## Metabolites identified in human A549 cells infected with Rickettsia parkeri

Rickettsia parkeri is a spotted fever group bacterium that can only grow inside host cells, where it lives freely in the cytosol. During its evolution it has lost many biosynthetic pathways and depends on the host for nutrients. Here A549 human lung epithelial cells were infected at a low multiplicity and kept at 33 °C for four days. The cells were then washed, scraped and extracted in cold methanol, so the material contains both host and bacterial molecules.

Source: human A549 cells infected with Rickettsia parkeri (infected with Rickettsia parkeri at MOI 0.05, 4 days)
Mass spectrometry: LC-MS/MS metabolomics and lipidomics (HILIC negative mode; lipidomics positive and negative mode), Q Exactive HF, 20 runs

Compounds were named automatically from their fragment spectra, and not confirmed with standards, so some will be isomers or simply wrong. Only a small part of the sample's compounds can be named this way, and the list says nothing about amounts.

Guanine	identified in 10 of 20 runs
S-Adenosylhomocysteine	identified in 9 of 20 runs
Val-Glu	identified in 7 of 20 runs
Valylphenylalanine	identified in 7 of 20 runs
GDP	identified in 6 of 20 runs
1-Methylnicotinamide	identified in 5 of 20 runs
5'-Methylthioadenosine	identified in 5 of 20 runs
Adenine	identified in 5 of 20 runs
Adenosine	identified in 5 of 20 runs
Allantoin	identified in 5 of 20 runs
CAR 2:0	identified in 5 of 20 runs
Carnosine	identified in 5 of 20 runs
CDP-choline	identified in 5 of 20 runs
gamma-Glutamylalanine	identified in 5 of 20 runs
gamma-Glutamylglutamic acid	identified in 5 of 20 runs
Glycerophosphocholine	identified in 5 of 20 runs
Guanosine	identified in 5 of 20 runs
Homoarginine	identified in 5 of 20 runs
Methionine sulfoxide	identified in 5 of 20 runs
N-Acetylputrescine	identified in 5 of 20 runs
N-Methyllysine	identified in 5 of 20 runs
N1-Acetylspermidine	identified in 5 of 20 runs
N6,N6,N6-Trimethyllysine	identified in 5 of 20 runs
Nicotinamide riboside	identified in 5 of 20 runs
Phosphocreatine	identified in 5 of 20 runs
Putrescine	identified in 5 of 20 runs
S-Adenosylmethionine	identified in 5 of 20 runs
SDMA	identified in 5 of 20 runs
N-Acetylhistidine	identified in 4 of 20 runs
N6,N6-Dimethyllysine	identified in 4 of 20 runs
Threonic acid	identified in 4 of 20 runs
AMP	identified in 3 of 20 runs
Malic acid	identified in 3 of 20 runs
N-Acetylmethionine	identified in 3 of 20 runs
pyroGlu-Pro	identified in 3 of 20 runs
2,6-Diaminopimelic acid	identified in 2 of 20 runs
Cyclo(His-Pro)	identified in 2 of 20 runs
Cysteic acid	identified in 2 of 20 runs
Histamine	identified in 2 of 20 runs
IMP	identified in 2 of 20 runs
N8-Acetylspermidine	identified in 2 of 20 runs

2,6-Diaminopimelic acid, a building block of bacterial peptidoglycan that human cells do not make, was identified. It most likely comes from the rickettsial cell wall. The list also contains many nucleotide, methionine-cycle and polyamine metabolites.